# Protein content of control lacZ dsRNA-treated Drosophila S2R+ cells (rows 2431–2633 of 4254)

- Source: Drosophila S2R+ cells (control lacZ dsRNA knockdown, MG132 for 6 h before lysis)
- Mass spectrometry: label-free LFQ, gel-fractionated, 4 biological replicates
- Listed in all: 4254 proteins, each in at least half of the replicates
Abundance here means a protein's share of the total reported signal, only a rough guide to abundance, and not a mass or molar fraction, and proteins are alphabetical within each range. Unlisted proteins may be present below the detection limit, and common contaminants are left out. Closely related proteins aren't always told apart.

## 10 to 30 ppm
- Abi, Abelson interacting protein, isoform C
- abs, ATP-dependent RNA helicase abstrakt
- Arfrp1, ADP-ribosylation factor related protein 1
- Arp10, Actin-related protein 10, isoform A
- Art7, Protein arginine N-methyltransferase 7
- Asap, ArfGAP with SH3 domain, ANK repeat and PH domain-containing protein
- asrij, OCIA domain-containing protein 1
- ast, Protein asteroid
- Atg17, Autophagy-related 17, isoform B
- Atg8a, Autophagy-related 8a, isoform A
- ATPsynF, Putative ATP synthase subunit f, mitochondrial
- BCAS2, BCAS2 ortholog
- Bet1, BET1 ortholog, isoform A
- bif, Bifocal, isoform D
- blow, Blown fuse, isoform B
- bon, Bonus, isoform D
- brun, Protein brunelleschi
- CASK, Peripheral plasma membrane protein CASK
- cbc, Protein CLP1 homolog
- Ccz1, Vacuolar fusion protein CCZ1 homolog
- Cdk5, Cyclin-dependent kinase 5 homolog
- CG11141, WD repeat-containing protein CG11141
- CG11200, Carbonyl reductase, isoform A
- CG11777, Peptidyl-prolyl cis-trans isomerase
- CG11837, Probable dimethyladenosine transferase
- CG12170, 3-oxoacyl-[acyl-carrier-protein] synthase
- CG12576, Uncharacterized protein, isoform B
- CG1307, Probable peptidyl-tRNA hydrolase 2
- CG13994, E3 ubiquitin-protein ligase PPP1R11
- CG14230, Probable RNA-binding protein CG14230
- CG15879, AB hydrolase-1 domain-containing protein
- CG1657, Receptor-mediated endocytosis protein 6 homolog
- CG3632, CG3632, isoform J
- CG4646, UPF0587 protein CG4646
- CG4658, CG4658, isoform A
- CG4822-RB, CG4822, isoform A
- CG4829-RA, CG4829, isoform F
- CG5021, Uncharacterized Golgi apparatus membrane protein-like protein CG5021
- CG5611, CG5611, isoform A
- CG5828, CG5828, isoform A
- CG6272, CG6272, isoform A
- CG8067, CG8067, isoform A
- CG8920-RC, CG8920, isoform B
- CG9319-RA, CG9319, isoform A
- CG9527, Acyl-coenzyme A oxidase
- CG9596, CG9596, isoform B
- CG9951, Coiled-coil domain-containing protein 22 homolog
- Cht2, Probable chitinase 2
- ClC-c, Chloride channel protein
- cmtr2, Cap-specific mRNA (nucleoside-2'-O-)-methyltransferase 2
- Cog1, Conserved oligomeric Golgi complex subunit 1
- CRAT, Carnitine O-Acetyl-Transferase, isoform E
- Crk, Adapter molecule Crk
- CSN1b, COP9 signalosome complex subunit 1b
- CycK, Cyclin K, isoform A
- Cypl, Peptidyl-prolyl cis-trans isomerase
- CysRS-m, CG8257, isoform A
- dgt6, Augmin complex subunit dgt6
- Dmel\CG10581, IP06402p
- Dmel\CG11123, RH42110p
- Dmel\CG11127, GH12965p
- Dmel\CG11396, RE19263p
- Dmel\CG11474, Sugar phosphate phosphatase
- Dmel\CG12159, GH27834p
- Dmel\CG12241, Small G protein signaling modulator 3
- Dmel\CG13126, RE01590p
- Dmel\CG14712, LD43047p
- Dmel\CG16721, LD23868p
- Dmel\CG17712, BcDNA.GH03377
- Dmel\CG2794, Carbohydrate kinase PfkB domain-containing protein
- Dmel\CG32147, RE07960p
- Dmel\CG34228, HDC05827
- Dmel\CG4332, Lipid scramblase CLPTM1L
- Dmel\CG5149, MTOR-associated protein MEAK7
- Dmel\CG5439, LD35592p
- Dmel\CG6766, Endoplasmic reticulum lectin 1
- Dmel\CG7049, Sulfatase-modifying factor enzyme-like domain-containing protein
- Dmel\CG7289, LD12115p
- Dmel\CG8300, LP10445p
- Doa, Serine/threonine-protein kinase Doa
- ebo, Ellipsoid body open, isoform A
- ecd, Protein ecdysoneless
- Edc3, Enhancer of mRNA-decapping protein 3
- Ehbp1, Eps15 homology domain containing protein-binding protein 1, isoform G
- ena, Protein enabled
- enc, Protein encore
- exu, Maternal protein exuperantia
- fab1, Putative 1-phosphatidylinositol 3-phosphate 5-kinase
- fdl, Probable beta-hexosaminidase fdl
- Fip1, Factor interacting with poly(A) polymerase 1
- foi, Zinc transporter foi
- fwe, Calcium channel flower
- gish, non-specific serine/threonine protein kinase
- Glos/Gem4b, Gem-associated protein 4a
- Golgin84, Golgin-84
- GPHR, Golgi pH regulator
- Grip91, Gamma-tubulin complex component 3
- GstD9, Glutathione S transferase D9, isoform A
- GstT3, Glutathione S transferase T3, isoform A
- holn1, CD2 antigen cytoplasmic tail-binding protein 2 homolog
- homer, Homer
- hyx, Hyrax
- IKKbeta, Inhibitor of nuclear factor kappa-B kinase subunit beta
- ima, LD36653p
- InR, Insulin-like receptor
- Irc, GH11385p
- jnj, Java no jive
- Karl, Karl, isoform A
- Kcmf1, E3 ubiquitin-protein ligase Kcmf1
- kibra, Protein kibra
- l(1)G0004, RNA-binding protein pno1
- l(2)37Ce, Dynactin 6, p27 subunit
- l(2)k01209, Uridine kinase
- l(2)k14505, Lethal (2) k14505, isoform A
- Lam, Lamin Dm0
- lap, Phosphatidylinositol-binding clathrin assembly protein LAP
- ldbr, Lariat debranching enzyme
- levy, Levy, isoform A
- Lk6, Lk6 kinase, isoform B
- Mal-A5, alpha-glucosidase
- MED24, Mediator of RNA polymerase II transcription subunit 24
- MED27, Mediator of RNA polymerase II transcription subunit 27
- mei-41, Serine/threonine-protein kinase ATR
- Mipp2, Multiple inositol polyphosphate phosphatase 1
- Mocs3, Adenylyltransferase and sulfurtransferase MOCS3
- mRRF1, Ribosome-recycling factor, mitochondrial
- msd5, Augmin complex subunit msd5
- mt:CoII, Cytochrome c oxidase subunit 2
- Mtmr6, phosphatidylinositol-3,5-bisphosphate 3-phosphatase
- Mtr3, FI01414p
- mus301, Helicase POLQ-like
- mv, Lysosomal-trafficking regulator
- Mvk, Mevalonate kinase
- NAA20
- Nct, Nicastrin
- ND-13B, NADH dehydrogenase (Ubiquinone) 13 kDa B subunit
- ND-30, NADH dehydrogenase [ubiquinone] iron-sulfur protein 3, mitochondrial
- ND-51, NADH dehydrogenase [ubiquinone] flavoprotein 1, mitochondrial
- Nop17l, Protein kintoun
- Not10, CCR4-NOT transcription complex subunit 10
- ntc, Protein nutcracker
- P5cr, Pyrroline-5-carboxylate reductase
- peng, Protein penguin
- PGAP5, Metallophosphoesterase 1 homolog
- Phm, Peptidylglycine alpha-hydroxylating monooxygenase
- PIG-G, FI19823p1
- PIG-O, GPI ethanolamine phosphate transferase 3, catalytic subunit
- Pitslre, Serine/threonine-protein kinase PITSLRE
- PolQ, DNA polymerase theta
- Polr2G, DNA-directed RNA polymerase II subunit RPB7
- Ppcs, Phosphopantothenoylcysteine synthetase, isoform A
- ProRS-m, Probable proline--tRNA ligase, mitochondrial
- Psf2, Probable DNA replication complex GINS protein PSF2
- ptch, 28S rRNA (uridine-N(3))-methyltransferase
- QIL1, MICOS complex subunit MIC13 homolog QIL1
- r2d2, LD06392p
- RagC-D, GH16429p
- RasGAP1, GTPase-activating protein
- Rassf, LD40758p
- rogdi, Protein rogdi
- Rrp4, Rrp4, isoform A
- RtGEF, Rho-type guanine nucleotide exchange factor, isoform A
- S6kII, Ribosomal protein S6 kinase II, isoform A
- scaf, Inactive serine protease scarface
- SerRS-m, serine--tRNA ligase
- Sirup, Succinate dehydrogenase assembly factor 4, mitochondrial
- Slbp, Histone RNA hairpin-binding protein
- SmF, Small nuclear ribonucleoprotein F
- Smr, Smrter, isoform D
- Smu1, WD40 repeat-containing protein SMU1
- Smyd5, Protein-lysine N-trimethyltransferase SMYD5
- SNRPG, Probable small nuclear ribonucleoprotein G
- Snx3, Sorting nexin-3
- Spase22-23, Signal peptidase complex subunit 3
- spt4, Transcription elongation factor SPT4
- SREBP, LP12374p
- Sry-delta, Serendipity locus protein delta
- Strica, DREAM
- Syx7, LD23667p
- Taf5, Transcription initiation factor TFIID subunit 5
- TBPH, TAR DNA-binding protein 43
- Tdrd3, Survival of motor neuron-related-splicing factor 30
- TfIIB, Transcription initiation factor IIB
- TfIIEbeta, Transcription initiation factor IIE subunit beta
- Tgt, Queuine tRNA-ribosyltransferase catalytic subunit
- TH1, Negative elongation factor D
- Thg, Probable tRNA(His) guanylyltransferase
- Tmem63, Mechanosensitive cation channel Tmem63
- Top3beta, DNA topoisomerase 3-beta
- Tpr2, Tetratricopeptide repeat protein 2
- Ttc1, Tetratricopeptide repeat protein 1
- tun, Protein N-terminal glutamine amidohydrolase
- Ufsp1, Probable Ufm1-specific protease 1
- unmet, Carnosine N-methyltransferase unmet
- ush, Zinc finger protein ush
- usp, Protein ultraspiracle
- Utx, Utx histone demethylase, isoform D
- Veneno, Veneno
- waw, Translation factor waclaw, mitochondrial
- Wdr37, WD repeat-containing protein 37
- wfs1, Wolframin
- Xpd, Xeroderma pigmentosum D ortholog
- Zwilch, Protein zwilch